# STC1 – Stanniocalcin-1, Bos taurus

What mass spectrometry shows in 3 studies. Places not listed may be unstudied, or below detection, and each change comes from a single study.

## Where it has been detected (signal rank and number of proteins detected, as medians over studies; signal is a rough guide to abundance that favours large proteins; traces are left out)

oocytes	#260 of 560 (1 study)
cumulus cells	#940 of 2100 (1 study)

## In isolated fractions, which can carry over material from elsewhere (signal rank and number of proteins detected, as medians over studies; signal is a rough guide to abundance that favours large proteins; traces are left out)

uterine fluid, extracellular vesicles	#340 of 1200 (1 study)